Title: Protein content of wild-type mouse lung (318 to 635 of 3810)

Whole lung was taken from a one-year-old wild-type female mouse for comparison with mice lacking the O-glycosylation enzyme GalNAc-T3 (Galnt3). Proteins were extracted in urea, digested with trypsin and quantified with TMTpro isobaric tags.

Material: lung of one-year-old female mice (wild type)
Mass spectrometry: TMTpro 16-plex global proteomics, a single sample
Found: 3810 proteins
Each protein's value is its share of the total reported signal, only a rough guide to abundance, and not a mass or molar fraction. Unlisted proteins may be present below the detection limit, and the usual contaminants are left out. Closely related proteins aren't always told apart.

Rps3 (Small ribosomal subunit protein uS3): 540 ppm; Anxa7 (Annexin A7): 540 ppm; Hspa4l (Heat shock 70 kDa protein 4L): 530 ppm; Fh (Fumarate hydratase, mitochondrial): 530 ppm; Mvp (Major vault protein): 530 ppm; Sec14l2 (SEC14-like protein 2): 530 ppm; Rab7a (Ras-related protein Rab-7a): 530 ppm; Sh3bgrl (Adapter Sh3bgrl): 530 ppm; Tln2 (Talin-2): 530 ppm; Sfpq (Splicing factor, proline- and glutamine-rich): 530 ppm; Nme1 (Nucleoside diphosphate kinase A): 530 ppm.
Rplp0 (Large ribosomal subunit protein uL10): 530 ppm; Uqcrc2 (Cytochrome b-c1 complex subunit 2, mitochondrial): 530 ppm; Pdcd6ip (Programmed cell death 6-interacting protein): 520 ppm; Prkar2a (cAMP-dependent protein kinase type II-alpha regulatory subunit): 520 ppm; Oat (Ornithine aminotransferase, mitochondrial): 510 ppm; Serpinh1 (Serpin H1): 510 ppm; Hnrnpa3 (Heterogeneous nuclear ribonucleoprotein A3): 510 ppm; Myl7 (Myosin regulatory light chain 2, atrial isoform): 510 ppm; Coro1c (Coronin-1C): 510 ppm; Actr3 (Actin-related protein 3): 500 ppm; Synm (Synemin): 500 ppm.
Copa (Coatomer subunit alpha): 500 ppm; Hnrnpf (Heterogeneous nuclear ribonucleoprotein F): 500 ppm; Fabp5 (Fatty acid-binding protein 5): 500 ppm; Fmo1 (Flavin-containing monooxygenase 1): 500 ppm; Pcbp1 (Poly(rC)-binding protein 1): 500 ppm; Copg1 (Coatomer subunit gamma-1): 490 ppm; Gclc (Glutamate--cysteine ligase catalytic subunit): 490 ppm; Pnp (Purine nucleoside phosphorylase): 490 ppm; Ap2a2 (AP-2 complex subunit alpha-2): 490 ppm; Anp32a (Acidic leucine-rich nuclear phosphoprotein 32 family member A): 490 ppm; Sdha (Succinate dehydrogenase [ubiquinone] flavoprotein subunit, mitochondrial): 490 ppm.
Hadh (Hydroxyacyl-coenzyme A dehydrogenase, mitochondrial): 490 ppm; Rac1 (Ras-related C3 botulinum toxin substrate 1): 480 ppm; Dctn2 (Dynactin subunit 2): 480 ppm; Letm1 (Mitochondrial proton/calcium exchanger protein): 480 ppm; Psma3 (Proteasome subunit alpha type-3): 480 ppm; Ywhab (14-3-3 protein beta/alpha): 480 ppm; Cbx3 (Chromobox protein homolog 3): 480 ppm; Ptbp1 (Polypyrimidine tract-binding protein 1): 480 ppm; Cyp2b10 (Cytochrome P450 2B10): 480 ppm; Maob (Amine oxidase [flavin-containing] B): 480 ppm; Psap (Prosaposin): 480 ppm.
Dld (Dihydrolipoyl dehydrogenase, mitochondrial): 480 ppm; Septin9 (Septin-9): 480 ppm; Snd1 (Staphylococcal nuclease domain-containing protein 1): 470 ppm; Lama2 (Laminin subunit alpha-2): 470 ppm; Rps4x (Small ribosomal subunit protein eS4): 470 ppm; Kpnb1 (Importin subunit beta-1): 470 ppm; Tjp2 (Tight junction protein 2): 470 ppm; Aldh4a1 (Delta-1-pyrroline-5-carboxylate dehydrogenase, mitochondrial): 460 ppm; Idh3a (Isocitrate dehydrogenase [NAD] subunit alpha, mitochondrial): 460 ppm; G6pdx (Glucose-6-phosphate 1-dehydrogenase X): 460 ppm; Ywhag (14-3-3 protein gamma): 460 ppm.
Rpn1 (Dolichyl-diphosphooligosaccharide--protein glycosyltransferase subunit 1): 460 ppm; Npm1 (Nucleophosmin): 460 ppm; Cfh (Complement factor H): 460 ppm; Vps35 (Vacuolar protein sorting-associated protein 35): 460 ppm; Podxl (Podocalyxin): 460 ppm; S100a9 (Protein S100-A9): 460 ppm; Hspe1 (10 kDa heat shock protein, mitochondrial): 450 ppm; Sod2 (Superoxide dismutase [Mn], mitochondrial): 450 ppm; Cldn18 (Claudin-18): 450 ppm; Lasp1 (LIM and SH3 domain protein 1): 450 ppm; Arf5 (ADP-ribosylation factor 5): 450 ppm.
Npnt (Nephronectin): 440 ppm; Ugp2 (UTP--glucose-1-phosphate uridylyltransferase): 440 ppm; Mme (Neprilysin): 440 ppm; St13 (Hsc70-interacting protein): 440 ppm; Lyz2 (Lysozyme C-2): 440 ppm; Pccb (Propionyl-CoA carboxylase beta chain, mitochondrial): 440 ppm; Ppp1cb (Serine/threonine-protein phosphatase PP1-beta catalytic subunit): 440 ppm; Cyb5r3 (NADH-cytochrome b5 reductase 3): 440 ppm; Ddx5 (Probable ATP-dependent RNA helicase DDX5): 440 ppm; Syncrip (Heterogeneous nuclear ribonucleoprotein Q): 440 ppm; Eef1g (Elongation factor 1-gamma): 440 ppm.
Adk (Adenosine kinase): 440 ppm; Anxa11 (Annexin A11): 430 ppm; Capns1 (Calpain small subunit 1): 430 ppm; Ddx39b (Spliceosome RNA helicase Ddx39b): 430 ppm; Pon1 (Serum paraoxonase/arylesterase 1): 430 ppm; Psmd1 (26S proteasome non-ATPase regulatory subunit 1): 430 ppm; Myo1d (Unconventional myosin-Id): 430 ppm; Hnrnpl (Heterogeneous nuclear ribonucleoprotein L): 430 ppm; Psmc2 (26S proteasome regulatory subunit 7): 430 ppm; Lrp1 (Prolow-density lipoprotein receptor-related protein 1): 420 ppm; Rhoa (Transforming protein RhoA): 420 ppm.
Sdhb (Succinate dehydrogenase [ubiquinone] iron-sulfur subunit, mitochondrial): 420 ppm; Psma7 (Proteasome subunit alpha type-7): 420 ppm; Itih2 (Inter-alpha-trypsin inhibitor heavy chain H2): 420 ppm; Cgn (Cingulin): 420 ppm; Psmc3 (26S proteasome regulatory subunit 6A): 420 ppm; Dbi (Acyl-CoA-binding protein): 420 ppm; Ppl (Periplakin): 420 ppm; Glod4 (Glyoxalase domain-containing protein 4): 410 ppm; Epb41 (Protein 4.1): 410 ppm; Psmd2 (26S proteasome non-ATPase regulatory subunit 2): 410 ppm; Sod3 (Extracellular superoxide dismutase [Cu-Zn]): 410 ppm.
Lap3 (Cytosol aminopeptidase): 410 ppm; Mpp1 (55 kDa erythrocyte membrane protein): 410 ppm; Ivd (Isovaleryl-CoA dehydrogenase, mitochondrial): 410 ppm; Pdha1 (Pyruvate dehydrogenase E1 component subunit alpha, somatic form, mitochondrial): 410 ppm; Decr1 (2,4-dienoyl-CoA reductase [(3E)-enoyl-CoA-producing], mitochondrial): 400 ppm; Dars1 (Aspartate--tRNA ligase, cytoplasmic): 400 ppm; Tmod1 (Tropomodulin-1): 400 ppm; Acaca (Acetyl-CoA carboxylase 1): 400 ppm; Gucy1b1 (Guanylate cyclase soluble subunit beta-1): 400 ppm; Ddb1 (DNA damage-binding protein 1): 400 ppm; Rpn2 (Dolichyl-diphosphooligosaccharide--protein glycosyltransferase subunit 2): 400 ppm.
Eif5a (Eukaryotic translation initiation factor 5A-1): 400 ppm; Bcap31 (B-cell receptor-associated protein 31): 400 ppm; Apoc1 (Apolipoprotein C-I): 400 ppm; Gatd3 (Glutamine amidotransferase-like class 1 domain-containing protein 3, mitochondrial): 390 ppm; Acot2 (Acyl-coenzyme A thioesterase 2, mitochondrial): 390 ppm; Apoh (Beta-2-glycoprotein 1): 390 ppm; Dpep1 (Dipeptidase 1): 390 ppm; Phb1 (Prohibitin 1): 390 ppm; Phb2 (Prohibitin-2): 390 ppm; Plin4 (Perilipin-4): 390 ppm; Marcks (Myristoylated alanine-rich C-kinase substrate): 390 ppm.
Tinagl1 (Tubulointerstitial nephritis antigen-like): 390 ppm; Dnm1l (Dynamin-1-like protein): 380 ppm; Gda (Guanine deaminase): 380 ppm; Snx6 (Sorting nexin-6): 380 ppm; Sec31a (Protein transport protein Sec31A): 380 ppm; Naca (Nascent polypeptide-associated complex subunit alpha, muscle-specific form): 380 ppm; Aifm1 (Apoptosis-inducing factor 1, mitochondrial): 380 ppm; Gsta4 (Glutathione S-transferase A4): 380 ppm; Serpinb1a (Leukocyte elastase inhibitor A): 370 ppm; Hsd17b4 (Peroxisomal multifunctional enzyme type 2): 370 ppm; Apoa2 (Apolipoprotein A-II): 370 ppm.
Aldh3a2 (Aldehyde dehydrogenase family 3 member A2): 370 ppm; Aldh1a7 (Aldehyde dehydrogenase, cytosolic 1): 370 ppm; Aco1 (Cytoplasmic aconitate hydratase): 370 ppm; Psmd11 (26S proteasome non-ATPase regulatory subunit 11): 370 ppm; Hnrnpul2 (Heterogeneous nuclear ribonucleoprotein U-like protein 2): 370 ppm; Rras (Ras-related protein R-Ras): 370 ppm; Psma1 (Proteasome subunit alpha type-1): 360 ppm; Tardbp (TAR DNA-binding protein 43): 360 ppm; Slc25a3 (Solute carrier family 25 member 3): 360 ppm; Pebp1 (Phosphatidylethanolamine-binding protein 1): 360 ppm; Capn1 (Calpain-1 catalytic subunit): 360 ppm.
Vars1 (Valine--tRNA ligase): 360 ppm; Acsf2 (Medium-chain acyl-CoA ligase ACSF2, mitochondrial): 360 ppm; Cast (Calpastatin): 360 ppm; Ak3 (GTP:AMP phosphotransferase AK3, mitochondrial): 360 ppm; Lonp1 (Lon protease homolog, mitochondrial): 360 ppm; Hdgf (Hepatoma-derived growth factor): 360 ppm; Prelp (Prolargin): 360 ppm; Fbln5 (Fibulin-5): 360 ppm; Sars1 (Serine--tRNA ligase, cytoplasmic): 360 ppm; Opa1 (Dynamin-like GTPase OPA1, mitochondrial): 360 ppm; Ngp (Neutrophilic granule protein): 350 ppm.
Add1 (Alpha-adducin): 350 ppm; Sri (Sorcin): 350 ppm; Rps13 (Small ribosomal subunit protein uS15): 350 ppm; Gucy1a1 (Guanylate cyclase soluble subunit alpha-1): 350 ppm; Ap2m1 (AP-2 complex subunit mu): 350 ppm; Vwf (von Willebrand factor): 350 ppm; Itih1 (Inter-alpha-trypsin inhibitor heavy chain H1): 350 ppm; Serbp1 (SERPINE1 mRNA-binding protein 1): 350 ppm; Aldh9a1 (4-trimethylaminobutyraldehyde dehydrogenase): 350 ppm; Myl4 (Myosin light chain 4): 350 ppm; Rpl12 (Large ribosomal subunit protein uL11): 350 ppm.
Eif4g1 (Eukaryotic translation initiation factor 4 gamma 1): 350 ppm; Ptms (Parathymosin): 350 ppm; Gnaq (Guanine nucleotide-binding protein G(q) subunit alpha): 350 ppm; Uggt1 (UDP-glucose:glycoprotein glucosyltransferase 1): 350 ppm; Usp5 (Ubiquitin carboxyl-terminal hydrolase 5): 350 ppm; Acads (Short-chain specific acyl-CoA dehydrogenase, mitochondrial): 350 ppm; Tpt1 (Translationally-controlled tumor protein): 350 ppm; Hdlbp (Vigilin): 340 ppm; Lima1 (LIM domain and actin-binding protein 1): 340 ppm; Apeh (Acylamino-acid-releasing enzyme): 340 ppm; Matr3 (Matrin-3): 340 ppm.
Ctsd (Cathepsin D): 340 ppm; Capza2 (F-actin-capping protein subunit alpha-2): 340 ppm; Actr1a (Alpha-centractin): 340 ppm; Slco2a1 (Solute carrier organic anion transporter family member 2A1): 340 ppm; Adh5 (Alcohol dehydrogenase class-3): 340 ppm; Ssb (Lupus La protein homolog): 340 ppm; Dpp3 (Dipeptidyl peptidase 3): 340 ppm; Rps16 (Small ribosomal subunit protein uS9): 340 ppm; Rab10 (Ras-related protein Rab-10): 340 ppm; Tst (Thiosulfate sulfurtransferase): 330 ppm; Pitpna (Phosphatidylinositol transfer protein alpha isoform): 330 ppm.
Psma6 (Proteasome subunit alpha type-6): 330 ppm; Ddx1 (ATP-dependent RNA helicase DDX1): 330 ppm; Prkaca (cAMP-dependent protein kinase catalytic subunit alpha): 330 ppm; Enpep (Glutamyl aminopeptidase): 330 ppm; Pgm2 (Phosphopentomutase): 330 ppm; Aox3 (Aldehyde oxidase 3): 330 ppm; Capzb (F-actin-capping protein subunit beta): 330 ppm; Mprip (Myosin phosphatase Rho-interacting protein): 330 ppm; Gimap4 (GTPase IMAP family member 4): 330 ppm; Fermt3 (Fermitin family homolog 3): 330 ppm; Hibch (3-hydroxyisobutyryl-CoA hydrolase, mitochondrial): 330 ppm.
Nedd4 (E3 ubiquitin-protein ligase NEDD4): 330 ppm; Ppp1r12a (Protein phosphatase 1 regulatory subunit 12A): 330 ppm; Hsph1 (Heat shock protein 105 kDa): 330 ppm; Vdac3 (Non-selective voltage-gated ion channel VDAC3): 330 ppm; Ctsc (Dipeptidyl peptidase 1): 330 ppm; Rpsa (Small ribosomal subunit protein uS2): 320 ppm; Dlst (Dihydrolipoyllysine-residue succinyltransferase component of 2-oxoglutarate dehydrogenase complex, mitochondrial): 320 ppm; Rps9 (Small ribosomal subunit protein uS4): 320 ppm; Nid2 (Nidogen-2): 320 ppm; Tmsb4x (Thymosin beta-4): 320 ppm; Cfb (Complement factor B): 320 ppm.
Gcn1 (Stalled ribosome sensor GCN1): 320 ppm; Npc2 (NPC intracellular cholesterol transporter 2): 320 ppm; Ran (GTP-binding nuclear protein Ran): 320 ppm; Psma5 (Proteasome subunit alpha type-5): 320 ppm; Tubb5 (Tubulin beta-5 chain): 320 ppm; Atp5pb (ATP synthase peripheral stalk subunit b, mitochondrial): 320 ppm; Txndc5 (Thioredoxin domain-containing protein 5): 320 ppm; Akap5 (A-kinase anchor protein 5): 320 ppm; Tspan8 (Tetraspanin-8): 320 ppm; Eci1 (Enoyl-CoA delta isomerase 1, mitochondrial): 320 ppm; Mtarc2 (Mitochondrial amidoxime reducing component 2): 320 ppm.
Dmd (Dystrophin): 320 ppm; Suclg1 (Succinate--CoA ligase [ADP/GDP-forming] subunit alpha, mitochondrial): 310 ppm; Dnm2 (Dynamin-2): 310 ppm; Actr2 (Actin-related protein 2): 310 ppm; Plin3 (Perilipin-3): 310 ppm; Psmc4 (26S proteasome regulatory subunit 6B): 310 ppm; Atl3 (Atlastin-3): 310 ppm; Pdlim2 (PDZ and LIM domain protein 2): 310 ppm; Septin2 (Septin-2): 310 ppm; Sfxn3 (Sideroflexin-3): 300 ppm; Pura (Transcriptional activator protein Pur-alpha): 300 ppm.
Snrnp200 (U5 small nuclear ribonucleoprotein 200 kDa helicase): 300 ppm; Cyp4b1 (Cytochrome P450 4B1): 300 ppm; Uqcrfs1 (Cytochrome b-c1 complex subunit Rieske, mitochondrial): 300 ppm; Fkbp4 (Peptidyl-prolyl cis-trans isomerase FKBP4): 300 ppm; Gpx3 (Glutathione peroxidase 3): 300 ppm; Fus (RNA-binding protein FUS): 300 ppm; Cpt2 (Carnitine O-palmitoyltransferase 2, mitochondrial): 300 ppm; Xpo1 (Exportin-1): 300 ppm; S100a6 (Protein S100-A6): 300 ppm; Farsb (Phenylalanine--tRNA ligase beta subunit): 300 ppm; Pfkp (ATP-dependent 6-phosphofructokinase, platelet type): 300 ppm.
Eef1d (Elongation factor 1-delta): 300 ppm; Npepps (Puromycin-sensitive aminopeptidase): 300 ppm; Rps19 (Small ribosomal subunit protein eS19): 300 ppm; Psmd13 (26S proteasome non-ATPase regulatory subunit 13): 290 ppm; Psmc1 (26S proteasome regulatory subunit 4): 290 ppm; Cyb5a (Cytochrome b5): 290 ppm; Rps7 (Small ribosomal subunit protein eS7): 290 ppm; Pfkl (ATP-dependent 6-phosphofructokinase, liver type): 290 ppm; Dbt (Lipoamide acyltransferase component of branched-chain alpha-keto acid dehydrogenase complex, mitochondrial): 290 ppm; Mccc2 (Methylcrotonoyl-CoA carboxylase beta chain, mitochondrial): 290 ppm; Sorbs1 (Sorbin and SH3 domain-containing protein 1): 290 ppm.
Yars1 (Tyrosine--tRNA ligase, cytoplasmic): 290 ppm; Hspa1a (Heat shock 70 kDa protein 1A): 290 ppm; Ddost (Dolichyl-diphosphooligosaccharide--protein glycosyltransferase 48 kDa subunit): 290 ppm; Acot9 (Acyl-coenzyme A thioesterase 9, mitochondrial): 290 ppm; Spr (Sepiapterin reductase): 290 ppm; Tmed2 (Transmembrane emp24 domain-containing protein 2): 290 ppm; Aldh7a1 (Alpha-aminoadipic semialdehyde dehydrogenase): 290 ppm; Esd (S-formylglutathione hydrolase): 290 ppm; Hmgb2 (High mobility group protein B2): 290 ppm; Ckap5 (Cytoskeleton-associated protein 5): 290 ppm; Pmm2 (Phosphomannomutase 2): 280 ppm.
Vwa8 (von Willebrand factor A domain-containing protein 8): 280 ppm; Plvap (Plasmalemma vesicle-associated protein): 280 ppm; Eea1 (Early endosome antigen 1): 280 ppm; Myo6 (Unconventional myosin-VI): 280 ppm; Rab1b (Ras-related protein Rab-1B): 280 ppm; Ganab (Neutral alpha-glucosidase AB): 280 ppm; Gnas (Guanine nucleotide-binding protein G(s) subunit alpha isoforms XLas): 280 ppm; Arpc4 (Actin-related protein 2/3 complex subunit 4): 280 ppm; Pdlim1 (PDZ and LIM domain protein 1): 280 ppm; P01637 (Ig kappa chain V-V region T1): 280 ppm; Hspa12b (Heat shock 70 kDa protein 12B): 280 ppm.
Apoe (Apolipoprotein E): 280 ppm; Col12a1 (Collagen alpha-1(XII) chain): 280 ppm; Dcps (m7GpppX diphosphatase): 280 ppm; Rtn4 (Reticulon-4): 280 ppm; Lrrc59 (Leucine-rich repeat-containing protein 59): 280 ppm; Psmc5 (26S proteasome regulatory subunit 8): 280 ppm; Atp2a3 (Sarcoplasmic/endoplasmic reticulum calcium ATPase 3): 280 ppm; Kank2 (KN motif and ankyrin repeat domain-containing protein 2): 270 ppm; Jup (Junction plakoglobin): 270 ppm; Psmd3 (26S proteasome non-ATPase regulatory subunit 3): 270 ppm; Pecam1 (Platelet endothelial cell adhesion molecule): 270 ppm.
Pgrmc1 (Membrane-associated progesterone receptor component 1): 270 ppm; Clic3 (Chloride intracellular channel protein 3): 270 ppm; Sorbs3 (Vinexin): 270 ppm; Klkb1 (Plasma kallikrein): 270 ppm; Slc25a1 (Tricarboxylate transport protein, mitochondrial): 270 ppm; Rab5a (Ras-related protein Rab-5A): 270 ppm; Hnrnph1 (Heterogeneous nuclear ribonucleoprotein H): 270 ppm; Arpc3 (Actin-related protein 2/3 complex subunit 3): 270 ppm; Srsf1 (Serine/arginine-rich splicing factor 1): 270 ppm; Copb1 (Coatomer subunit beta): 270 ppm; Prdx3 (Thioredoxin-dependent peroxide reductase, mitochondrial): 270 ppm.
Cyfip2 (Cytoplasmic FMR1-interacting protein 2): 270 ppm; Tns3 (Tensin-3): 270 ppm; Ruvbl1 (RuvB-like 1): 270 ppm; Fdps (Farnesyl pyrophosphate synthase): 270 ppm; Ola1 (Obg-like ATPase 1): 270 ppm; Dhx9 (ATP-dependent RNA helicase A): 270 ppm; Macroh2a1 (Core histone macro-H2A.1): 270 ppm; C5 (Complement C5): 260 ppm; Acot7 (Cytosolic acyl coenzyme A thioester hydrolase): 260 ppm; Cse1l (Exportin-2): 260 ppm; Hsd11b1 (11-beta-hydroxysteroid dehydrogenase 1): 260 ppm.
Txnrd1 (Thioredoxin reductase 1, cytoplasmic): 260 ppm; Septin6 (Septin-6): 260 ppm; C4b (Complement C4-B): 260 ppm; Rps6ka3 (Ribosomal protein S6 kinase alpha-3): 260 ppm; Ndufa9 (NADH dehydrogenase [ubiquinone] 1 alpha subcomplex subunit 9, mitochondrial): 260 ppm; Nampt (Nicotinamide phosphoribosyltransferase): 260 ppm; Copb2 (Coatomer subunit beta'): 260 ppm; Col4a2 (Collagen alpha-2(IV) chain): 260 ppm; Epb42 (Protein 4.2): 260 ppm; Snx2 (Sorting nexin-2): 260 ppm.